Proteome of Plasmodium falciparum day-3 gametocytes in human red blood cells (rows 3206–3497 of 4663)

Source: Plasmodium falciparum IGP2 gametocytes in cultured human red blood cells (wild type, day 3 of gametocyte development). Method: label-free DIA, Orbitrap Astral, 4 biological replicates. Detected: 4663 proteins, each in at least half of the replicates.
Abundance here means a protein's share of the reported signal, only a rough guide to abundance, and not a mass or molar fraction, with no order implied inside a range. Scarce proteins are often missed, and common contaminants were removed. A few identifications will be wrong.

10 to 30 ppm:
{"symbol": "DTD", "protein": "D-aminoacyl-tRNA deacylase"}
{"symbol": "eIK1", "protein": "Eukaryotic translation initiation factor 2-alpha kinase 1"}
{"symbol": "GCbeta", "protein": "Guanylate cyclase beta"}
{"symbol": "HDP", "protein": "Heme ligase"}
{"symbol": "HO", "protein": "Divergent heme oxygenase-like protein"}
{"symbol": "IscA2", "protein": "Iron-sulfur assembly protein IscA2"}
{"symbol": "Isd11", "protein": "Protein Isd11"}
{"symbol": "myb1", "protein": "Myb1 protein"}
{"symbol": "ORF101", "protein": "ORF101 protein"}
{"symbol": "ORF105", "protein": ""}
{"symbol": "PF14_0322", "protein": "Queuine tRNA-ribosyltransferase-like protein"}
{"symbol": "PF3D7_0104600", "protein": "RAP domain-containing protein"}
{"symbol": "PF3D7_0109500", "protein": "N-acetyltransferase, GNAT family, putative"}
{"symbol": "PF3D7_0113000", "protein": "Glutamic acid-rich protein GARP"}
{"symbol": "PF3D7_0202100", "protein": "Liver stage associated protein 2"}
{"symbol": "PF3D7_0202600.2", "protein": "Nucleic acid binding protein, putative"}
{"symbol": "PF3D7_0203200", "protein": "Uncharacterized protein"}
{"symbol": "PF3D7_0206900.2", "protein": "Merozoite surface protein 5"}
{"symbol": "PF3D7_0207800", "protein": "Serine repeat antigen 3"}
{"symbol": "PF3D7_0211100", "protein": "Uncharacterized protein"}
{"symbol": "PF3D7_0214500", "protein": "Uncharacterized protein"}
{"symbol": "PF3D7_0215100", "protein": "RING-type E3 ubiquitin transferase"}
{"symbol": "PF3D7_0216200", "protein": "DNA/RNA-binding protein Alba-like domain-containing protein"}
{"symbol": "PF3D7_0217700", "protein": "E2F-associated phosphoprotein, putative"}
{"symbol": "PF3D7_0219700", "protein": "Plasmodium RESA N-terminal domain-containing protein"}
{"symbol": "PF3D7_0301800", "protein": "Plasmodium RESA N-terminal domain-containing protein"}
{"symbol": "PF3D7_0301900", "protein": "Uncharacterized protein"}
{"symbol": "PF3D7_0303800", "protein": "RBR-type E3 ubiquitin transferase"}
{"symbol": "PF3D7_0305800", "protein": "P-loop containing nucleoside triphosphate hydrolase, putative"}
{"symbol": "PF3D7_0308300", "protein": "Uncharacterized protein"}
{"symbol": "PF3D7_0308700", "protein": "Uncharacterized protein"}
{"symbol": "PF3D7_0309900", "protein": "Uncharacterized protein"}
{"symbol": "PF3D7_0312200", "protein": "Tetratricopeptide repeat protein, putative"}
{"symbol": "PF3D7_0313700.1", "protein": "Fusion protein"}
{"symbol": "PF3D7_0314400", "protein": "Serine/threonine-protein phosphatase"}
{"symbol": "PF3D7_0314900", "protein": "Uncharacterized protein"}
{"symbol": "PF3D7_0316200", "protein": "Uncharacterized protein"}
{"symbol": "PF3D7_0317500", "protein": "Kinesin-5"}
{"symbol": "PF3D7_0317800", "protein": "26S proteasome non-ATPase regulatory subunit 9, putative"}
{"symbol": "PF3D7_0318600", "protein": "Cleavage and polyadenylation specificity factor, putative"}
{"symbol": "PF3D7_0320400", "protein": "Oocyst capsule protein Cap380"}
{"symbol": "PF3D7_0404200", "protein": "Uncharacterized protein"}
{"symbol": "PF3D7_0406400", "protein": "hydroxyacylglutathione hydrolase"}
{"symbol": "PF3D7_0406600", "protein": "Uncharacterized protein"}
{"symbol": "PF3D7_0408300", "protein": "Zinc finger Ran-binding domain-containing protein 2"}
{"symbol": "PF3D7_0413800", "protein": "50S ribosomal protein L10, putative"}
{"symbol": "PF3D7_0416200", "protein": "Uncharacterized protein"}
{"symbol": "PF3D7_0417400", "protein": "Uncharacterized protein"}
{"symbol": "PF3D7_0417600", "protein": "Uncharacterized protein"}
{"symbol": "PF3D7_0419400", "protein": "Oocyst capsule protein"}
{"symbol": "PF3D7_0419900", "protein": "Phosphatidylinositol 4-kinase, putative"}
{"symbol": "PF3D7_0423000", "protein": "Uncharacterized protein"}
{"symbol": "PF3D7_0501400", "protein": "Interspersed repeat antigen"}
{"symbol": "PF3D7_0511100", "protein": "Uncharacterized protein"}
{"symbol": "PF3D7_0511300", "protein": "MORN repeat protein, putative"}
{"symbol": "PF3D7_0511700", "protein": "EKC/KEOPS complex subunit CGI121"}
{"symbol": "PF3D7_0512100", "protein": "Uncharacterized protein"}
{"symbol": "PF3D7_0512200", "protein": "Glutathione synthetase"}
{"symbol": "PF3D7_0512900", "protein": "AKAP-like protein"}
{"symbol": "PF3D7_0513000", "protein": "Uncharacterized protein"}
{"symbol": "PF3D7_0513400", "protein": "GTP-binding protein, putative"}
{"symbol": "PF3D7_0518100", "protein": "Protein AMR2"}
{"symbol": "PF3D7_0520800", "protein": "Uncharacterized protein"}
{"symbol": "PF3D7_0521100", "protein": "Uncharacterized protein"}
{"symbol": "PF3D7_0521300", "protein": "Zinc finger protein, putative"}
{"symbol": "PF3D7_0522000", "protein": "Uncharacterized protein"}
{"symbol": "PF3D7_0523700", "protein": "RAP domain-containing protein"}
{"symbol": "PF3D7_0526400", "protein": "Uncharacterized protein"}
{"symbol": "PF3D7_0526700", "protein": "Uncharacterized protein"}
{"symbol": "PF3D7_0527300", "protein": "Methionine aminopeptidase"}
{"symbol": "PF3D7_0529700", "protein": "Heptatricopeptide repeat-containing protein, putative"}
{"symbol": "PF3D7_0530400", "protein": "Uncharacterized protein"}
{"symbol": "PF3D7_0531000", "protein": "SURF1 domain-containing protein, putative"}
{"symbol": "PF3D7_0604200", "protein": "Mitochondrial ribosomal protein L41, putative"}
{"symbol": "PF3D7_0605500", "protein": "Cyclin dependent kinase binding protein, putative"}
{"symbol": "PF3D7_0606300", "protein": "Uncharacterized protein"}
{"symbol": "PF3D7_0607900", "protein": "Uncharacterized protein"}
{"symbol": "PF3D7_0608100", "protein": "Uncharacterized protein"}
{"symbol": "PF3D7_0609600", "protein": "Uncharacterized protein"}
{"symbol": "PF3D7_0614900", "protein": "Uncharacterized protein"}
{"symbol": "PF3D7_0616100", "protein": "Uncharacterized protein"}
{"symbol": "PF3D7_0617300", "protein": "RRM domain-containing protein"}
{"symbol": "PF3D7_0618800", "protein": "Heptatricopeptide repeat-containing protein, putative"}
{"symbol": "PF3D7_0621100", "protein": "Uncharacterized protein"}
{"symbol": "PF3D7_0625200", "protein": "Uncharacterized protein"}
{"symbol": "PF3D7_0703700", "protein": "Uncharacterized protein"}
{"symbol": "PF3D7_0704500", "protein": "Serine/threonine protein kinase, putative"}
{"symbol": "PF3D7_0706700", "protein": "DNA mismatch repair protein MSH2, putative"}
{"symbol": "PF3D7_0708000", "protein": "Cytoskeleton associated protein, putative"}
{"symbol": "PF3D7_0715700", "protein": "Uncharacterized protein"}
{"symbol": "PF3D7_0718000", "protein": "Dynein heavy chain, putative"}
{"symbol": "PF3D7_0720100", "protein": "Pre-rRNA-processing protein ESF2, putative"}
{"symbol": "PF3D7_0720600", "protein": "BIR protein"}
{"symbol": "PF3D7_0722000", "protein": "RanBP2-type domain-containing protein"}
{"symbol": "PF3D7_0723700", "protein": "Metallo-hydrolase/oxidoreductase, putative"}
{"symbol": "PF3D7_0724000", "protein": "Rab GTPase activator and protein kinase, putative"}
{"symbol": "PF3D7_0804300", "protein": "Zinc finger protein, putative"}
{"symbol": "PF3D7_0805600", "protein": "PAP2-like protein, putative"}
{"symbol": "PF3D7_0806100", "protein": "Uncharacterized protein"}
{"symbol": "PF3D7_0806700", "protein": "Uncharacterized protein"}
{"symbol": "PF3D7_0808300", "protein": "Ubiquitin regulatory protein, putative"}
{"symbol": "PF3D7_0813600", "protein": "Translation initiation factor SUI1, putative"}
{"symbol": "PF3D7_0814100", "protein": "Uncharacterized protein"}
{"symbol": "PF3D7_0817100", "protein": "tRNA modification GTPase, putative"}
{"symbol": "PF3D7_0817600", "protein": "Uncharacterized protein"}
{"symbol": "PF3D7_0817800", "protein": "Uncharacterized protein"}
{"symbol": "PF3D7_0821900", "protein": "Uncharacterized protein"}
{"symbol": "PF3D7_0822400", "protein": "Uncharacterized protein"}
{"symbol": "PF3D7_0825000", "protein": "Uncharacterized protein"}
{"symbol": "PF3D7_0826300", "protein": "SPRY domain, putative"}
{"symbol": "PF3D7_0826900", "protein": "Uncharacterized protein"}
{"symbol": "PF3D7_0828400", "protein": "Mitochondrial inner membrane protein OXA1, putative"}
{"symbol": "PF3D7_0901800", "protein": "Uncharacterized protein"}
{"symbol": "PF3D7_0903600.1", "protein": "Uncharacterized protein"}
{"symbol": "PF3D7_0907300", "protein": "Prefoldin-like protein, putative"}
{"symbol": "PF3D7_0908300.2", "protein": "THH1/TOM1/TOM3 domain-containing protein"}
{"symbol": "PF3D7_0909500", "protein": "Subpellicular microtubule protein 1, putative"}
{"symbol": "PF3D7_0911400", "protein": "NAA35-like N-terminal domain-containing protein"}
{"symbol": "PF3D7_0914100", "protein": "Uncharacterized protein"}
{"symbol": "PF3D7_0916600", "protein": "Protein-lysine N-methyltransferase PF3D7_0916600"}
{"symbol": "PF3D7_0918200.1", "protein": "Large ribosomal subunit protein uL3c"}
{"symbol": "PF3D7_0919700", "protein": "Pyridoxal phosphate homeostasis protein"}
{"symbol": "PF3D7_0932600", "protein": "Apicoplast ribosomal protein S6, putative"}
{"symbol": "PF3D7_0935500", "protein": "Plasmodium RESA N-terminal domain-containing protein"}
{"symbol": "PF3D7_0936200", "protein": "Plasmodium RESA N-terminal domain-containing protein"}
{"symbol": "PF3D7_0937000", "protein": "Plasmodium RESA N-terminal domain-containing protein"}
{"symbol": "PF3D7_1001100.1", "protein": "Acyl-CoA binding protein, isoform 1, ACBP1"}
{"symbol": "PF3D7_1001400", "protein": "Exported lipase 1"}
{"symbol": "PF3D7_1001800", "protein": "Plasmodium RESA N-terminal domain-containing protein"}
{"symbol": "PF3D7_1002500", "protein": "thiol oxidase"}
{"symbol": "PF3D7_1004700", "protein": "Uncharacterized protein"}
{"symbol": "PF3D7_1006400", "protein": "Heptatricopeptide repeat-containing protein, putative"}
{"symbol": "PF3D7_1010800", "protein": "50S ribosomal protein L22, mitochondrial, putative"}
{"symbol": "PF3D7_1011300", "protein": "Protein ARV"}
{"symbol": "PF3D7_1011600", "protein": "Heptatricopeptide repeat-containing protein, putative"}
{"symbol": "PF3D7_1013900", "protein": "Translation initiation factor eIF2B subunit delta"}
{"symbol": "PF3D7_1014000", "protein": "GDP-L-fucose synthase"}
{"symbol": "PF3D7_1016000", "protein": "Uncharacterized protein"}
{"symbol": "PF3D7_1017100", "protein": "Rhoptry neck protein 12"}
{"symbol": "PF3D7_1018600", "protein": "tRNA(Phe) 7-[(3-amino-3-carboxypropyl)-4-demethylwyosine(37)-N(4)]-methyltransferase"}
{"symbol": "PF3D7_1020800", "protein": "Dihydrolipoamide acetyltransferase component of pyruvate dehydrogenase complex"}
{"symbol": "PF3D7_1021100", "protein": "Uncharacterized protein"}
{"symbol": "PF3D7_1023600", "protein": "DUF4200 domain-containing protein"}
{"symbol": "PF3D7_1024700", "protein": "Uncharacterized protein"}
{"symbol": "PF3D7_1106400", "protein": "Uncharacterized protein"}
{"symbol": "PF3D7_1108300", "protein": "4a-hydroxytetrahydrobiopterin dehydratase"}
{"symbol": "PF3D7_1110300", "protein": "G-patch domain-containing protein"}
{"symbol": "PF3D7_1112400", "protein": "CST complex subunit STN1"}
{"symbol": "PF3D7_1112900", "protein": "Uncharacterized protein"}
{"symbol": "PF3D7_1113500", "protein": "GTP-binding protein, putative"}
{"symbol": "PF3D7_1115900", "protein": "Palmitoyltransferase"}
{"symbol": "PF3D7_1116100", "protein": "Serine esterase, putative"}
{"symbol": "PF3D7_1117000", "protein": "Major facilitator superfamily domain-containing protein"}
{"symbol": "PF3D7_1123000", "protein": "SANT domain-containing protein"}
{"symbol": "PF3D7_1126300.1", "protein": "DnaJ protein, putative"}
{"symbol": "PF3D7_1127400", "protein": "Uncharacterized protein"}
{"symbol": "PF3D7_1130800", "protein": "Armadillo repeat protein PF16, putative"}
{"symbol": "PF3D7_1130900", "protein": "Uncharacterized protein"}
{"symbol": "PF3D7_1136000", "protein": "Uncharacterized protein"}
{"symbol": "PF3D7_1137100", "protein": "Mitochondrial ribosomal protein S9, putative"}
{"symbol": "PF3D7_1137900", "protein": "Uncharacterized protein"}
{"symbol": "PF3D7_1139100", "protein": "RNA-binding protein, putative"}
{"symbol": "PF3D7_1140300", "protein": "P-loop containing nucleoside triphosphate hydrolase, putative"}
{"symbol": "PF3D7_1141400", "protein": "Phosphatidylinositol N-acetylglucosaminyltransferase subunit H, putative"}
{"symbol": "PF3D7_1144100", "protein": "Large ribosomal subunit protein mL49"}
{"symbol": "PF3D7_1146300", "protein": "Uncharacterized protein"}
{"symbol": "PF3D7_1147600", "protein": "Uncharacterized protein"}
{"symbol": "PF3D7_1201100", "protein": "RESA-like protein with PHIST and DnaJ domains"}
{"symbol": "PF3D7_1202300", "protein": "Dynein heavy chain, putative"}
{"symbol": "PF3D7_1202400", "protein": "Peptidyl-prolyl cis-trans isomerase"}
{"symbol": "PF3D7_1206500", "protein": "Tat binding protein 1(TBP-1)-interacting protein, putative"}
{"symbol": "PF3D7_1207500", "protein": "RNA-binding protein, putative"}
{"symbol": "PF3D7_1210000", "protein": "50S ribosomal protein L1, apicoplast, putative"}
{"symbol": "PF3D7_1214900", "protein": "Uncharacterized protein"}
{"symbol": "PF3D7_1218900", "protein": "WD repeat-containing protein, putative"}
{"symbol": "PF3D7_1220000", "protein": "Zinc finger protein, putative"}
{"symbol": "PF3D7_1222900", "protein": "Uncharacterized protein"}
{"symbol": "PF3D7_1227400", "protein": "Poly(A) RNA polymerase mitochondrial-like central palm domain-containing protein"}
{"symbol": "PF3D7_1228000", "protein": "Uncharacterized protein"}
{"symbol": "PF3D7_1229800", "protein": "Myosin J, putative"}
{"symbol": "PF3D7_1230100", "protein": "Thioredoxin-like associated protein 1, putative"}
{"symbol": "PF3D7_1230300", "protein": "Subpellicular microtubule protein 2, putative"}
{"symbol": "PF3D7_1230600", "protein": "Sun-family protein, putative"}
{"symbol": "PF3D7_1231500", "protein": "Mitosis protein dim1, putative"}
{"symbol": "PF3D7_1232500", "protein": "CG2-related protein, putative"}
{"symbol": "PF3D7_1233100", "protein": "Protein FAM32A"}
{"symbol": "PF3D7_1241300", "protein": "Ribosome-binding factor A, putative"}
{"symbol": "PF3D7_1244000", "protein": "Glucose inhibited division protein a homologue, putative"}
{"symbol": "PF3D7_1245500", "protein": "Uncharacterized protein"}
{"symbol": "PF3D7_1246100", "protein": "5-aminolevulinate synthase"}
{"symbol": "PF3D7_1246500", "protein": "Methyltransferase, putative"}
{"symbol": "PF3D7_1247100", "protein": "Uncharacterized protein"}
{"symbol": "PF3D7_1250500", "protein": "AP complex subunit sigma"}
{"symbol": "PF3D7_1251600", "protein": "Uncharacterized protein"}
{"symbol": "PF3D7_1252700", "protein": "Plasmodium RESA N-terminal domain-containing protein"}
{"symbol": "PF3D7_1302300", "protein": "Uncharacterized protein"}
{"symbol": "PF3D7_1303100", "protein": "Methyltransferase, putative"}
{"symbol": "PF3D7_1303700", "protein": "Tetratricopeptide repeat protein, putative"}
{"symbol": "PF3D7_1304600", "protein": "SET domain-containing protein"}
{"symbol": "PF3D7_1305100", "protein": "Protein AMR3"}
{"symbol": "PF3D7_1308600", "protein": "Uncharacterized protein"}
{"symbol": "PF3D7_1308700", "protein": "Uncharacterized protein"}
{"symbol": "PF3D7_1309400", "protein": "HORMA domain protein, putative"}
{"symbol": "PF3D7_1312200", "protein": "Uncharacterized protein"}
{"symbol": "PF3D7_1312300", "protein": "Mitochondrial ribosomal protein S35, putative"}
{"symbol": "PF3D7_1313300", "protein": "peptidylprolyl isomerase"}
{"symbol": "PF3D7_1316100", "protein": "Kinase"}
{"symbol": "PF3D7_1317600", "protein": "Uncharacterized protein"}
{"symbol": "PF3D7_1318300", "protein": "Uncharacterized protein"}
{"symbol": "PF3D7_1318600", "protein": "Thioredoxin domain-containing protein"}
{"symbol": "PF3D7_1319700", "protein": "Protein phosphatase PP2A regulatory subunit A, putative"}
{"symbol": "PF3D7_1319900", "protein": "Uncharacterized protein"}
{"symbol": "PF3D7_1320200", "protein": "TBC domain protein, putative"}
{"symbol": "PF3D7_1320400", "protein": "Type I signal peptidase"}
{"symbol": "PF3D7_1321300", "protein": "Uncharacterized protein"}
{"symbol": "PF3D7_1323000", "protein": "3-hydroxyacyl-[acyl-carrier-protein] dehydratase"}
{"symbol": "PF3D7_1324000", "protein": "Asparagine synthase"}
{"symbol": "PF3D7_1324300", "protein": "Uncharacterized protein"}
{"symbol": "PF3D7_1325200", "protein": "L-lactate dehydrogenase"}
{"symbol": "PF3D7_1325500", "protein": "Uncharacterized protein"}
{"symbol": "PF3D7_1329800", "protein": "Uncharacterized protein"}
{"symbol": "PF3D7_1332200", "protein": "Uncharacterized protein"}
{"symbol": "PF3D7_1332500", "protein": "SAM-dependent RNA methyltransferase, putative"}
{"symbol": "PF3D7_1334700", "protein": "MSP7-like protein"}
{"symbol": "PF3D7_1335600", "protein": "WD repeat-containing protein"}
{"symbol": "PF3D7_1339300", "protein": "Uncharacterized protein"}
{"symbol": "PF3D7_1341700", "protein": "Uncharacterized protein"}
{"symbol": "PF3D7_1343200", "protein": "tRNA guanosine-2'-O-methyltransferase, putative"}
{"symbol": "PF3D7_1343500", "protein": "Uncharacterized protein"}
{"symbol": "PF3D7_1344000", "protein": "Aminomethyltransferase, putative"}
{"symbol": "PF3D7_1344900", "protein": "Uncharacterized protein"}
{"symbol": "PF3D7_1345500", "protein": "Ubiquitin-conjugating enzyme E2"}
{"symbol": "PF3D7_1347300", "protein": "Uncharacterized protein"}
{"symbol": "PF3D7_1347600", "protein": "Uncharacterized protein"}
{"symbol": "PF3D7_1349800", "protein": "GPN-loop GTPase 3"}
{"symbol": "PF3D7_1352900", "protein": "Fam-f protein"}
{"symbol": "PF3D7_1356700", "protein": "DnaJ protein, putative"}
{"symbol": "PF3D7_1359700", "protein": "Uncharacterized protein"}
{"symbol": "PF3D7_1363000", "protein": "Uncharacterized protein"}
{"symbol": "PF3D7_1363300", "protein": "50S ribosomal protein L9, mitochondrial, putative"}
{"symbol": "PF3D7_1366200", "protein": "Uncharacterized protein"}
{"symbol": "PF3D7_1405000", "protein": "Uncharacterized protein"}
{"symbol": "PF3D7_1406900", "protein": "Radical SAM protein, putative"}
{"symbol": "PF3D7_1412000", "protein": "P1/s1 nuclease, putative"}
{"symbol": "PF3D7_1413700", "protein": "Uncharacterized protein"}
{"symbol": "PF3D7_1413800", "protein": "2-(3-amino-3-carboxypropyl)histidine synthase subunit 1"}
{"symbol": "PF3D7_1418300", "protein": "Calmodulin, putative"}
{"symbol": "PF3D7_1426600", "protein": "Uncharacterized protein"}
{"symbol": "PF3D7_1427800", "protein": "Exosome complex component RRP41"}
{"symbol": "PF3D7_1428700", "protein": "Heme/steroid binding domain containing protein, putative"}
{"symbol": "PF3D7_1429100", "protein": "Apicoplast ribosomal protein L15, putative"}
{"symbol": "PF3D7_1429500", "protein": "Diphthamide biosynthesis protein 2, putative"}
{"symbol": "PF3D7_1430300", "protein": "diphosphoinositol-pentakisphosphate 1-kinase"}
{"symbol": "PF3D7_1430700", "protein": "Glutamate dehydrogenase"}
{"symbol": "PF3D7_1431300", "protein": "Large subunit GTPase 1, putative"}
{"symbol": "PF3D7_1431500", "protein": "Mitogen-activated protein kinase"}
{"symbol": "PF3D7_1434400", "protein": "Uncharacterized protein"}
{"symbol": "PF3D7_1435100", "protein": "Ribonuclease H2 subunit B, putative"}
{"symbol": "PF3D7_1436100", "protein": "Potassium channel domain-containing protein"}
{"symbol": "PF3D7_1439700", "protein": "Leucine carboxyl methyltransferase 1"}
{"symbol": "PF3D7_1440600", "protein": "Protein SOC3, putative"}
{"symbol": "PF3D7_1441600", "protein": "Maspardin"}
{"symbol": "PF3D7_1443000", "protein": "Serine/threonine protein kinase"}
{"symbol": "PF3D7_1444200", "protein": "Calmodulin"}
{"symbol": "PF3D7_1451700", "protein": "Calcineurin subunit B"}
{"symbol": "PF3D7_1452100", "protein": "Leucine-rich repeat protein"}
{"symbol": "PF3D7_1452900", "protein": "Uncharacterized protein"}
{"symbol": "PF3D7_1453400", "protein": "Gamma-tubulin complex component, putative"}
{"symbol": "PF3D7_1456100", "protein": "Serine hydroxymethyltransferase"}
{"symbol": "PF3D7_1456200", "protein": "t-SNARE coiled-coil homology domain-containing protein"}
{"symbol": "PF3D7_1457100", "protein": "Uncharacterized protein"}
{"symbol": "PF3D7_1457900", "protein": "Uncharacterized protein"}
{"symbol": "PF3D7_1458700", "protein": "Exonuclease V, mitochondrial, putative"}
{"symbol": "PF3D7_1460900.2", "protein": "Apicoplast ribosomal protein S10, putative"}
{"symbol": "PF3D7_1462500", "protein": "CH-like domain-containing protein"}
{"symbol": "PF3D7_1462600", "protein": "Uncharacterized protein"}
{"symbol": "PF3D7_1466100", "protein": "Serine/threonine-protein phosphatase"}
{"symbol": "PF3D7_1471700", "protein": "Uncharacterized protein"}
{"symbol": "PF3D7_1474100", "protein": "Mitochondrial ribosomal protein L20, putative"}
{"symbol": "PF3D7_1474700", "protein": "Protein kinase, putative"}
{"symbol": "PF3D7_1477600", "protein": "Surface-associated interspersed protein 14.1 (SURFIN 14.1)"}
{"symbol": "PF3D7_1478600", "protein": "EMP1-trafficking protein"}
{"symbol": "PF41", "protein": "Merozoite surface protein P41"}
{"symbol": "PFS230P", "protein": "Male gametocyte surface protein P230p"}
{"symbol": "PMIX", "protein": "Plasmepsin IX"}
{"symbol": "RH1", "protein": "Reticulocyte-binding protein homolog 1"}
{"symbol": "rpl23", "protein": "Ribosomal protein L23, putative"}
{"symbol": "rpl6", "protein": "Apicoplast ribosomal protein L6"}
{"symbol": "rps19", "protein": "Apicoplast ribosomal protein S19"}
{"symbol": "rps7", "protein": "Apicoplast ribosomal protein S7"}
{"symbol": "SufA", "protein": "Iron-sulfur cluster assembly protein SufA"}
{"symbol": "ZIP1", "protein": "Zinc transporter ZIP1"}